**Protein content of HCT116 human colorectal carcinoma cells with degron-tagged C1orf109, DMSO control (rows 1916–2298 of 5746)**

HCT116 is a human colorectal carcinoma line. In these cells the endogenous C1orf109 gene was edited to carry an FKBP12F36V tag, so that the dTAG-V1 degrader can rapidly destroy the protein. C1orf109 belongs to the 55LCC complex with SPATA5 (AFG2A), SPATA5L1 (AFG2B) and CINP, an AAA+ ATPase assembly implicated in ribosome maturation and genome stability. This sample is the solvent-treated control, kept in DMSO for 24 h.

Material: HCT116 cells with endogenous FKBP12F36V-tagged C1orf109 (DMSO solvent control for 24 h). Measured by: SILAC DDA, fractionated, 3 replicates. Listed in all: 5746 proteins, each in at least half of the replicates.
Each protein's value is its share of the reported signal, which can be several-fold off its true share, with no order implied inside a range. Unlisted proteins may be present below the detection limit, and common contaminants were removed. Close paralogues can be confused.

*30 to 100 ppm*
- AARSD1 – Alanyl-tRNA editing protein Aarsd1
- ABCF2 – ATP-binding cassette sub-family F member 2
- ABCF3 – ATP-binding cassette sub-family F member 3
- ACAP2 – Arf-GAP with coiled-coil, ANK repeat and PH domain-containing protein 2
- ACTL6A – Actin-like protein 6A
- ACY1 – Aminoacylase-1
- ADD1 – Alpha-adducin
- ADNP – Activity-dependent neuroprotector homeobox protein
- ADPRS – ADP-ribosylhydrolase ARH3
- ADSS2 – Adenylosuccinate synthetase isozyme 2
- AGO2 – Protein argonaute-2
- AGPAT5 – 1-acyl-sn-glycerol-3-phosphate acyltransferase epsilon
- AKAP13 – A-kinase anchor protein 13
- AKAP8L – A-kinase anchor protein 8-like
- AKR1B1 – Aldo-keto reductase family 1 member B1
- ALPP – Alkaline phosphatase, placental type
- ANKHD1 – Ankyrin repeat and KH domain-containing protein 1
- AP1M1 – AP-1 complex subunit mu-1
- AP2M1 – AP-2 complex subunit mu
- APOO – MICOS complex subunit MIC26
- ARFGAP1 – ADP-ribosylation factor GTPase-activating protein 1
- ARHGAP1 – Rho GTPase-activating protein 1
- ARHGEF2 – Rho guanine nucleotide exchange factor 2
- ARL6IP5 – PRA1 family protein 3
- ARPC1B – Actin-related protein 2/3 complex subunit 1B
- ARPC4 – Actin-related protein 2/3 complex subunit 4
- ARPP19 – cAMP-regulated phosphoprotein 19
- ASCC3 – Activating signal cointegrator 1 complex subunit 3
- ASL – Argininosuccinate lyase
- ASMTL – Probable bifunctional dTTP/UTP pyrophosphatase/methyltransferase protein
- ATP2B4 – Plasma membrane calcium-transporting ATPase 4
- ATP6V1G1 – V-type proton ATPase subunit G 1
- ATR – Serine/threonine-protein kinase ATR
- ATRX – Transcriptional regulator ATRX
- BAX – Apoptosis regulator BAX
- BCAM – Basal cell adhesion molecule
- BCAS2 – Pre-mRNA-splicing factor SPF27
- BECN1 – Beclin-1
- BIN1 – Myc box-dependent-interacting protein 1
- BTF3L4 – Transcription factor BTF3 homolog 4
- C19orf53 – Leydig cell tumor 10 kDa protein homolog
- CARM1 – Histone-arginine methyltransferase CARM1
- CBX5 – Chromobox protein homolog 5
- CCDC9B – Coiled-coil domain-containing protein 9B
- CDC42BPB – Serine/threonine-protein kinase MRCK beta
- CDK4 – Cyclin-dependent kinase 4
- CDK5 – Cyclin-dependent kinase 5
- CDK5RAP3 – CDK5 regulatory subunit-associated protein 3
- CDKN1A – Cyclin-dependent kinase inhibitor 1
- CHAMP1 – Chromosome alignment-maintaining phosphoprotein 1
- CHMP5 – Charged multivesicular body protein 5
- CLIC3 – Chloride intracellular channel protein 3
- CLPB – Mitochondrial disaggregase
- CLTB – Clathrin light chain B
- COA3 – Cytochrome c oxidase assembly factor 3 homolog, mitochondrial
- COG2 – Conserved oligomeric Golgi complex subunit 2
- COIL – Coilin
- COPS7B – COP9 signalosome complex subunit 7b
- COPS8 – COP9 signalosome complex subunit 8
- COX17 – Cytochrome c oxidase copper chaperone
- CPSF7 – Cleavage and polyadenylation specificity factor subunit 7
- CRIP2 – Cysteine-rich protein 2
- CRYL1 – Lambda-crystallin homolog
- CSNK1A1 – Casein kinase I isoform alpha
- CSNK2A2 – Casein kinase II subunit alpha'
- CSRP1 – Cysteine and glycine-rich protein 1
- CSTF1 – Cleavage stimulation factor subunit 1
- CTPS1 – CTP synthase 1
- CTSZ – Cathepsin Z
- CWC25 – Pre-mRNA-splicing factor CWC25 homolog
- CYB5R1 – NADH-cytochrome b5 reductase 1
- CZIB – CXXC motif containing zinc binding protein
- DARS2 – Aspartate--tRNA ligase, mitochondrial
- DCPS – m7GpppX diphosphatase
- DDX20 – Probable ATP-dependent RNA helicase DDX20
- DDX31 – ATP-dependent DNA helicase DDX31
- DDX39A – ATP-dependent RNA helicase DDX39A
- DDX52 – Probable ATP-dependent RNA helicase DDX52
- DENR – Density-regulated protein
- DHODH – Dihydroorotate dehydrogenase (quinone), mitochondrial
- DHRS7 – Dehydrogenase/reductase SDR family member 7
- DHX29 – ATP-dependent RNA helicase DHX29
- DHX8 – ATP-dependent RNA helicase DHX8
- DIMT1 – Dimethyladenosine transferase
- DNAAF5 – Dynein axonemal assembly factor 5
- DNAJA4 – DnaJ homolog subfamily A member 4
- DNAJB6 – DnaJ homolog subfamily B member 6
- DNAJC11 – DnaJ homolog subfamily C member 11
- DNASE2 – Deoxyribonuclease-2-alpha
- DNPEP – Aspartyl aminopeptidase
- DOCK5 – Dedicator of cytokinesis protein 5
- DOCK7 – Dedicator of cytokinesis protein 7
- DPM1 – Dolichol-phosphate mannosyltransferase subunit 1
- DPY30 – Protein dpy-30 homolog
- DR1 – Protein Dr1
- DYNC2H1 – Cytoplasmic dynein 2 heavy chain 1
- DYNLL1 – Dynein light chain 1, cytoplasmic
- EARS2 – Nondiscriminating glutamyl-tRNA synthetase EARS2, mitochondrial
- ECHDC1 – Ethylmalonyl-CoA decarboxylase
- ECI2 – Enoyl-CoA delta isomerase 2
- EDC3 – Enhancer of mRNA-decapping protein 3
- EGFR – Epidermal growth factor receptor
- EHBP1L1 – EH domain-binding protein 1-like protein 1
- EIF2B1 – Translation initiation factor eIF2B subunit alpha
- EIF2B2 – Translation initiation factor eIF2B subunit beta
- EIF4EBP1 – Eukaryotic translation initiation factor 4E-binding protein 1
- EMC1 – ER membrane protein complex subunit 1
- EML2 – Echinoderm microtubule-associated protein-like 2
- ERMP1 – Endoplasmic reticulum metallopeptidase 1
- EXOSC3 – Exosome complex component RRP40
- EXOSC7 – Exosome complex component RRP42
- FAHD1 – Oxaloacetate tautomerase FAHD1, mitochondrial
- FBLN1 – Fibulin-1
- FDX1 – Adrenodoxin, mitochondrial
- FUCA1 – Tissue alpha-L-fucosidase
- GAK – Cyclin-G-associated kinase
- GATAD2B – Transcriptional repressor p66-beta
- GBE1 – 1,4-alpha-glucan-branching enzyme
- GCSH – Glycine cleavage system H protein, mitochondrial
- GFM2 – Ribosome-releasing factor 2, mitochondrial
- GFUS – GDP-L-fucose synthase
- GGCT – Gamma-glutamylcyclotransferase
- GM2A – Ganglioside GM2 activator
- GMPR2 – GMP reductase 2
- GPC1 – Glypican-1
- GPD1L – Glycerol-3-phosphate dehydrogenase 1-like protein
- GPHN – Gephyrin
- GPS1 – COP9 signalosome complex subunit 1
- GPX1 – Glutathione peroxidase 1
- GTF2B – Transcription initiation factor IIB
- GTF3C4 – General transcription factor 3C polypeptide 4
- HAGH – Hydroxyacylglutathione hydrolase, mitochondrial
- HBS1L – HBS1-like protein
- HCCS – Holocytochrome c-type synthase
- HEBP1 – Heme-binding protein 1
- HK2 – Hexokinase-2
- HMGCL – Hydroxymethylglutaryl-CoA lyase, mitochondrial
- HMGN2 – Non-histone chromosomal protein HMG-17
- HMGN4 – High mobility group nucleosome-binding domain-containing protein 4
- HOOK1 – Protein Hook homolog 1
- HRAS – GTPase HRas
- HTATIP2 – Protein HTATIP2
- HTRA2 – Serine protease HTRA2, mitochondrial
- HYPK – Huntingtin-interacting protein K
- IDH3G – Isocitrate dehydrogenase [NAD] subunit gamma, mitochondrial
- IGBP1 – Immunoglobulin-binding protein 1
- ILVBL – 2-hydroxyacyl-CoA lyase 2
- IMUP – Immortalization up-regulated protein
- INTS1 – Integrator complex subunit 1
- IQGAP3 – Ras GTPase-activating-like protein IQGAP3
- ISOC1 – Isochorismatase domain-containing protein 1
- IVD – Isovaleryl-CoA dehydrogenase, mitochondrial
- KATNAL2 – Katanin p60 ATPase-containing subunit A-like 2
- KDM3B – Lysine-specific demethylase 3B
- KIAA1671 – Uncharacterized protein KIAA1671
- KLC1 – Kinesin light chain 1
- KRAS – GTPase KRas
- LAMP2 – Lysosome-associated membrane glycoprotein 2
- LIG3 – DNA ligase 3
- LRRC1 – Leucine-rich repeat-containing protein 1
- LSM2 – U6 snRNA-associated Sm-like protein LSm2
- LSM3 – U6 snRNA-associated Sm-like protein LSm3
- M6PR – Cation-dependent mannose-6-phosphate receptor
- MAIP1 – m-AAA protease-interacting protein 1, mitochondrial
- MAN2B1 – Lysosomal alpha-mannosidase
- MAPT – Microtubule-associated protein tau
- MCAT – Malonyl-CoA-acyl carrier protein transacylase, mitochondrial
- MEMO1 – Protein MEMO1
- MESD – LRP chaperone MESD
- METTL3 – N(6)-adenosine-methyltransferase catalytic subunit METTL3
- MIA2 – Melanoma inhibitory activity protein 2
- MOB1A/MOB1B – MOB kinase activator 1A
- MOV10 – Helicase MOV-10
- MRPL14 – Large ribosomal subunit protein uL14m
- MRPL17 – Large ribosomal subunit protein bL17m
- MRPL28 – Large ribosomal subunit protein bL28m
- MRPL4 – Large ribosomal subunit protein uL4m
- MRPL40 – Large ribosomal subunit protein mL40
- MRPL48 – Large ribosomal subunit protein mL48
- MRPL50 – Large ribosomal subunit protein mL50
- MRPL9 – Large ribosomal subunit protein bL9m
- MSH6 – DNA mismatch repair protein Msh6
- MT2A – Metallothionein-2
- MTA1 – Metastasis-associated protein MTA1
- MTCH1 – Mitochondrial carrier homolog 1
- MTPAP – Poly(A) RNA polymerase, mitochondrial
- MTPN – Myotrophin
- MTX2 – Metaxin-2
- NAPG – Gamma-soluble NSF attachment protein
- NCEH1 – Neutral cholesterol ester hydrolase 1
- NDUFA7 – NADH dehydrogenase [ubiquinone] 1 alpha subcomplex subunit 7
- NDUFAF3 – NADH dehydrogenase [ubiquinone] 1 alpha subcomplex assembly factor 3
- NDUFAF4 – NADH dehydrogenase [ubiquinone] 1 alpha subcomplex assembly factor 4
- NDUFB7 – NADH dehydrogenase [ubiquinone] 1 beta subcomplex subunit 7
- NDUFC2/NDUFC2-KCTD14 – NADH dehydrogenase [ubiquinone] 1 subunit C2
- NDUFS4 – NADH dehydrogenase [ubiquinone] iron-sulfur protein 4, mitochondrial
- NDUFS6 – NADH dehydrogenase [ubiquinone] iron-sulfur protein 6, mitochondrial
- NEBL – Nebulette
- NEDD8 – Ubiquitin-like protein NEDD8
- NELFCD – Negative elongation factor C/D
- NEMF – Ribosome quality control complex subunit NEMF
- NFU1 – NFU1 iron-sulfur cluster scaffold homolog, mitochondrial
- NGDN – Neuroguidin
- NIF3L1 – NIF3-like protein 1
- NIT2 – Omega-amidase NIT2
- NLE1 – Notchless protein homolog 1
- NME3 – Nucleoside diphosphate kinase 3
- NOB1 – RNA-binding protein NOB1
- NOL7 – U3 small nucleolar RNA-associated protein NOL7
- NOP10 – H/ACA ribonucleoprotein complex subunit 3
- NOP53 – Ribosome biogenesis protein NOP53
- NOSIP – Nitric oxide synthase-interacting protein
- NSDHL – Sterol-4-alpha-carboxylate 3-dehydrogenase, decarboxylating
- NT5C2 – Cytosolic purine 5'-nucleotidase
- NT5DC1 – 5'-nucleotidase domain-containing protein 1
- NTMT1 – N-terminal Xaa-Pro-Lys N-methyltransferase 1
- NUCKS1 – Nuclear ubiquitous casein and cyclin-dependent kinase substrate 1
- NUP160 – Nuclear pore complex protein Nup160
- NUP35 – Nucleoporin NUP35
- NUP62 – Nuclear pore glycoprotein p62
- NUP85 – Nuclear pore complex protein Nup85
- NXF1 – Nuclear RNA export factor 1
- OXA1L – Mitochondrial inner membrane protein OXA1L
- P3H1 – Prolyl 3-hydroxylase 1
- PABPN1 – Polyadenylate-binding protein 2
- PALM2AKAP2 – PALM2-AKAP2 fusion protein
- PAPOLA – Poly(A) polymerase alpha
- PARP4 – Protein mono-ADP-ribosyltransferase PARP4
- PAXX – Protein PAXX
- PCBD1 – Pterin-4-alpha-carbinolamine dehydratase
- PCCB – Propionyl-CoA carboxylase beta chain, mitochondrial
- PCDH1 – Protocadherin-1
- PCYT2 – Ethanolamine-phosphate cytidylyltransferase
- PEX14 – Peroxisomal membrane protein PEX14
- PHF5A – PHD finger-like domain-containing protein 5A
- PI4K2A – Phosphatidylinositol 4-kinase type 2-alpha
- PIN1 – Peptidyl-prolyl cis-trans isomerase NIMA-interacting 1
- PIP4K2A – Phosphatidylinositol 5-phosphate 4-kinase type-2 alpha
- PITPNA – Phosphatidylinositol transfer protein alpha isoform
- PLBD2 – Putative phospholipase B-like 2
- PLPBP – Pyridoxal phosphate homeostasis protein
- PLRG1 – Pleiotropic regulator 1
- PNPO – Pyridoxine-5'-phosphate oxidase
- POLR2H – DNA-directed RNA polymerases I, II, and III subunit RPABC3
- POLRMT – DNA-directed RNA polymerase, mitochondrial
- POMP – Proteasome maturation protein
- PPAN – Suppressor of SWI4 1 homolog
- PPFIA1 – Liprin-alpha-1
- PPFIBP1 – Liprin-beta-1
- PPIG – Peptidyl-prolyl cis-trans isomerase G
- PPIL3 – Peptidyl-prolyl cis-trans isomerase-like 3
- PPP1R13L – RelA-associated inhibitor
- PPP1R18 – Phostensin
- PPP1R2/PPP1R2B – Protein phosphatase inhibitor 2
- PSMD9 – 26S proteasome non-ATPase regulatory subunit 9
- PTCD1 – Pentatricopeptide repeat-containing protein 1, mitochondrial
- PTER – N-acetyltaurine hydrolase
- PTGFRN – Prostaglandin F2 receptor negative regulator
- PTPA – Serine/threonine-protein phosphatase 2A activator
- PTPN23 – Tyrosine-protein phosphatase non-receptor type 23
- PYM1 – Partner of Y14 and mago
- RAB18 – Ras-related protein Rab-18
- RAB21 – Ras-related protein Rab-21
- RAB3GAP1 – Rab3 GTPase-activating protein catalytic subunit
- RAB9A – Ras-related protein Rab-9A
- RAC2 – Ras-related C3 botulinum toxin substrate 2
- RALA – Ras-related protein Ral-A
- RAVER1 – Ribonucleoprotein PTB-binding 1
- RBM42 – RNA-binding protein 42
- RECQL5 – ATP-dependent DNA helicase Q5
- RELA – Transcription factor p65
- RFC1 – Replication factor C subunit 1
- RGS10 – Regulator of G-protein signaling 10
- RING1 – E3 ubiquitin-protein ligase RING1
- RIOK3 – Serine/threonine-protein kinase RIO3
- RPAP3 – RNA polymerase II-associated protein 3
- RPF1 – Ribosome production factor 1
- RPL36A – Large ribosomal subunit protein eL42
- RPS6KA1 – Ribosomal protein S6 kinase alpha-1
- RRM2 – Ribonucleoside-diphosphate reductase subunit M2
- RSF1 – Remodeling and spacing factor 1
- RSU1 – Ras suppressor protein 1
- RTN3 – Reticulon-3
- RUFY1 – RUN and FYVE domain-containing protein 1
- SAMD1 – Sterile alpha motif domain-containing protein 1
- SAMM50 – Sorting and assembly machinery component 50 homolog
- SAP30BP – SAP30-binding protein
- SCD – Stearoyl-CoA desaturase
- SCYL2 – SCY1-like protein 2
- SDF4 – 45 kDa calcium-binding protein
- SDSL – Serine dehydratase-like
- SEC13 – Protein SEC13 homolog
- SEC16A – Protein transport protein Sec16A
- SEC24C – Protein transport protein Sec24C
- SEPHS1 – Selenide, water dikinase 1
- SEPTIN10 – Septin-10
- SF3B4 – Splicing factor 3B subunit 4
- SHMT1 – Serine hydroxymethyltransferase, cytosolic
- SLC39A7 – Zinc transporter SLC39A7
- SLC44A2 – Choline transporter-like protein 2
- SLC4A1AP – Kanadaptin
- SLX9 – Ribosome biogenesis protein SLX9 homolog
- SMC2 – Structural maintenance of chromosomes protein 2
- SMU1 – WD40 repeat-containing protein SMU1
- SNAP29 – Synaptosomal-associated protein 29
- SNX12 – Sorting nexin-12
- SPATS2L – SPATS2-like protein
- SPG7 – Mitochondrial inner membrane m-AAA protease component paraplegin
- SPINT1 – Kunitz-type protease inhibitor 1
- SQSTM1 – Sequestosome-1
- SREK1 – Splicing regulatory glutamine/lysine-rich protein 1
- SRP72 – Signal recognition particle subunit SRP72
- SRPK1 – SRSF protein kinase 1
- SRSF5 – Serine/arginine-rich splicing factor 5
- SRXN1 – Sulfiredoxin-1
- STIM1 – Stromal interaction molecule 1
- STT3B – Dolichyl-diphosphooligosaccharide--protein glycosyltransferase subunit STT3B
- STX3 – Syntaxin-3
- SUGP2 – SURP and G-patch domain-containing protein 2
- SUPV3L1 – ATP-dependent RNA helicase SUPV3L1, mitochondrial
- SYNE1 – Nesprin-1
- TAP1 – Antigen peptide transporter 1
- TBC1D4 – TBC1 domain family member 4
- TBCD – Tubulin-specific chaperone D
- TCF25 – Ribosome quality control complex subunit TCF25
- TFB2M – Dimethyladenosine transferase 2, mitochondrial
- TFIP11 – Tuftelin-interacting protein 11
- THOC2 – THO complex subunit 2
- TIGAR – Fructose-2,6-bisphosphatase TIGAR
- TIMM8A – Mitochondrial import inner membrane translocase subunit Tim8 A
- TKFC – Triokinase/FMN cyclase
- TM9SF4 – Transmembrane 9 superfamily member 4
- TMED2 – Transmembrane emp24 domain-containing protein 2
- TMED4 – Transmembrane emp24 domain-containing protein 4
- TMEM214 – Transmembrane protein 214
- TNIK – TRAF2 and NCK-interacting protein kinase
- TNPO3 – Transportin-3
- TOMM20 – Mitochondrial import receptor subunit TOM20 homolog
- TPP2 – Tripeptidyl-peptidase 2
- TRA2A – Transformer-2 protein homolog alpha
- TRAPPC3 – Trafficking protein particle complex subunit 3
- TRIM33 – E3 ubiquitin-protein ligase TRIM33
- TRIM4 – E3 ubiquitin-protein ligase TRIM4
- TRIM47 – E3 ubiquitin-protein ligase TRIM47
- TRIOBP – TRIO and F-actin-binding protein
- TRIP6 – Thyroid receptor-interacting protein 6
- TRIR – Telomerase RNA component interacting RNase
- TRMT1 – tRNA (guanine(26)-N(2))-dimethyltransferase
- TRNT1 – CCA tRNA nucleotidyltransferase 1, mitochondrial
- TSC22D1/TSC22D2 – TSC22 domain family protein 1
- TSPO – Translocator protein
- TTC19 – Tetratricopeptide repeat protein 19, mitochondrial
- TXLNA – Alpha-taxilin
- UBE3A – Ubiquitin-protein ligase E3A
- UCHL3 – Ubiquitin carboxyl-terminal hydrolase isozyme L3
- UFC1 – Ubiquitin-fold modifier-conjugating enzyme 1
- UHRF1 – E3 ubiquitin-protein ligase UHRF1
- UQCRH – Cytochrome b-c1 complex subunit 6, mitochondrial
- URB1 – Nucleolar pre-ribosomal-associated protein 1
- USP15 – Ubiquitin carboxyl-terminal hydrolase 15
- USP9X – Ubiquitin carboxyl-terminal hydrolase 9X
- UTP4 – U3 small nucleolar RNA-associated protein 4 homolog
- VCPIP1 – Deubiquitinating protein VCPIP1
- VTI1A – Vesicle transport through interaction with t-SNAREs homolog 1A
- WBP11 – WW domain-binding protein 11
- WDR3 – WD repeat-containing protein 3
- WDR33 – pre-mRNA 3' end processing protein WDR33
- WDR44 – WD repeat-containing protein 44
- WDR5 – WD repeat-containing protein 5
- WDR55 – WD repeat-containing protein 55
- WDR82 – WD repeat-containing protein 82
- WRNIP1 – ATPase WRNIP1
- XPO4 – Exportin-4
- YAP1 – Transcriptional coactivator YAP1
- YKT6 – Synaptobrevin homolog YKT6
- YME1L1 – ATP-dependent zinc metalloprotease YME1L1
- YY1 – Transcriptional repressor protein YY1
- ZC3H14 – Zinc finger CCCH domain-containing protein 14
- ZC3HAV1 – Zinc finger CCCH-type antiviral protein 1
- ZNF326 – DBIRD complex subunit ZNF326
- ZPR1 – Zinc finger protein ZPR1
- ZRANB2 – Zinc finger Ran-binding domain-containing protein 2
- ZW10 – Centromere/kinetochore protein zw10 homolog